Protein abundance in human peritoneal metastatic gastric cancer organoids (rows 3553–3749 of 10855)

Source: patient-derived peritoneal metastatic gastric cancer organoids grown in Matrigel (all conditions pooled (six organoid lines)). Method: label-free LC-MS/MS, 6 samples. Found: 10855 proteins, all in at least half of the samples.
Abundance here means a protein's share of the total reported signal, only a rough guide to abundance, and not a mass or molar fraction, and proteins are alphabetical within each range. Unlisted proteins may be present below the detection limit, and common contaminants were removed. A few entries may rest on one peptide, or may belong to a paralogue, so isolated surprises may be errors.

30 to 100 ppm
AAMP [Q13685]; AARS2 [Q5JTZ9]; AATF [Q9NY61]; ABLIM1 [O14639]; ACYP1 [P07311]; AHR [P35869]; AKAP8L [Q9ULX6]; ALAD [P13716]; ALG11 [Q2TAA5]; ANAPC1 [Q9H1A4]; ANKHD1 [Q8IWZ3]; APOBEC3C [Q9NRW3]; ATP9A [O75110]; AURKB [Q96GD4].
BMI1 [P35226]; C17orf75 [Q9HAS0]; C6orf132 [Q5T0Z8]; CCDC22 [O60826]; CCS [O14618]; CD2BP2 [O95400]; CDA [P32320]; CDC40 [O60508]; CDK6 [Q00534]; CDK9 [P50750]; CHD2 [O14647]; CHMP4C [Q96CF2]; CLIP1 [P30622]; CMSS1 [Q9BQ75].
COG3 [Q96JB2]; COL1A2 [P08123]; COX19 [Q49B96]; CRLF3 [Q8IUI8]; CWC15 [Q9P013]; DDB2 [Q92466]; DDX20 [Q9UHI6]; DHRS11 [Q6UWP2]; DMAC2L [Q99766]; ECSIT [Q9BQ95]; EIF2B1 [Q14232]; EIF4G3 [O43432]; ENO3 [P13929]; EPB41L5 [Q9HCM4].
EPHX2 [P34913]; EPS15 [P42566]; ERBB2 [P04626]; EXOSC5 [Q9NQT4]; EXOSC7 [Q15024]; EXOSC8 [Q96B26]; EXOSC9 [Q06265]; FAM107B [Q9H098]; FAM234A [Q9H0X4]; FCF1 [Q9Y324]; FOCAD [Q5VW36]; FRAT2 [O75474]; GDAP2 [Q9NXN4]; GNL1 [P36915].
GOLGA5 [Q8TBA6]; GOSR2 [O14653]; GPS2 [Q13227]; GPX7 [Q96SL4]; GRK2 [P25098]; GTF3C1 [Q12789]; GTF3C4 [Q9UKN8]; GTPBP10 [A4D1E9]; HSPA13 [P48723]; IFIT3 [O14879]; INTS3 [Q68E01]; JAK2 [O60674]; JUNB [P17275]; KDM3B [Q7LBC6].
KRI1 [Q8N9T8]; KYAT1 [Q16773]; LAMTOR5 [O43504]; LDLR [P01130]; LRCH1 [Q9Y2L9]; LRRC40 [Q9H9A6]; LRRC57 [Q8N9N7]; MAFF [Q9ULX9]; MAN1B1 [Q9UKM7]; MAP1LC3B [Q9GZQ8]; MAPK14 [Q16539]; MARS2 [Q96GW9]; MCMBP [Q9BTE3]; MDN1 [Q9NU22].
MEAF6 [Q9HAF1]; MED12 [Q93074]; MFAP1 [P55081]; MMTAG2 [Q9BU76]; MOSPD2 [Q8NHP6]; MPC1 [Q9Y5U8]; MRPL10 [Q7Z7H8]; MRPL32 [Q9BYC8]; MSMO1 [Q15800]; MTCL1 [Q9Y4B5]; MUC5B [Q9HC84]; MYH11 [P35749]; MYH4 [Q9Y623]; NADK2 [Q4G0N4].
NAGLU [P54802]; NAGPA [Q9UK23]; NCAPD3 [P42695]; NDUFA3 [O95167]; NFXL1 [Q6ZNB6]; NKIRAS2 [Q9NYR9]; NUDT1 [P36639]; OASL [Q15646]; OCRL [Q01968]; OPA3 [Q9H6K4]; ORMDL2 [Q53FV1]; OSBPL2 [Q9H1P3]; OXR1 [Q8N573]; PACSIN3 [Q9UKS6].
PAF1 [Q8N7H5]; PAWR [Q96IZ0]; PCCA [P05165]; PCCB [P05166]; PDF [Q9HBH1]; PHLDA2 [Q53GA4]; POLR2G [P62487]; POP4 [O95707]; POTEKP [Q9BYX7]; PPOX [P50336]; PPP1R1B [Q9UD71]; PPP3R1 [P63098]; PPP4R2 [Q9NY27]; PRIM2 [P49643].
PRKCI [P41743]; PRODH [O43272]; PROM1 [O43490]; PSCA [O43653]; PSME3IP1 [Q9GZU8]; PSMG1 [O95456]; PTCD1 [O75127]; PTGFRN [Q9P2B2]; PTRH1 [Q86Y79]; RBBP5 [Q15291]; RDX [P35241]; REEP4 [Q9H6H4]; REXO4 [Q9GZR2]; RIGI [O95786].
RIOK3 [O14730]; RIOX1 [Q9H6W3]; RNF126 [Q9BV68]; RNF128 [Q8TEB7]; RRAGA [Q7L523]; RRAS2 [P62070]; RRP7A [Q9Y3A4]; RSL24D1 [Q9UHA3]; SAP30BP [Q9UHR5]; SCAF4 [O95104]; SCARB1 [Q8WTV0]; SCYL2 [Q6P3W7]; SDAD1 [Q9NVU7]; SELENOI [Q9C0D9].
SIL1 [Q9H173]; SKIC2 [Q15477]; SLC35A3 [Q9Y2D2]; SMAD2 [Q15796]; SMAP1 [Q8IYB5]; SMG6 [Q86US8]; SNX17 [Q15036]; SOAT1 [P35610]; ST3GAL1 [Q11201]; STAT6 [P42226]; STRIP1 [Q5VSL9]; STRN3 [Q13033]; STX3 [Q13277]; STYXL2 [Q5VZP5].
SYTL4 [Q96C24]; TBCD [Q9BTW9]; TBK1 [Q9UHD2]; TDRD12 [Q587J7]; TIMM21 [Q9BVV7]; TIMM29 [Q9BSF4]; TMEM164 [Q5U3C3]; TMEM230 [Q96A57]; TRMT2B [Q96GJ1]; TSR1 [Q2NL82]; TXNDC9 [O14530]; UBE2H [P62256]; UBR5 [O95071]; UHRF1 [Q96T88].
USP16 [Q9Y5T5]; USP17L3 [A6NCW0]; UTP3 [Q9NQZ2]; VGF [O15240]; VPS13C [Q709C8]; VTI1B [Q9UEU0]; WDR74 [Q6RFH5]; XPO4 [Q9C0E2]; XPOT [O43592]; XRCC4 [Q13426]; ZCCHC8 [Q6NZY4]; ZNF384 [Q8TF68]; ZNF598 [Q86UK7]; ZRANB2 [O95218].
ZZEF1 [O43149].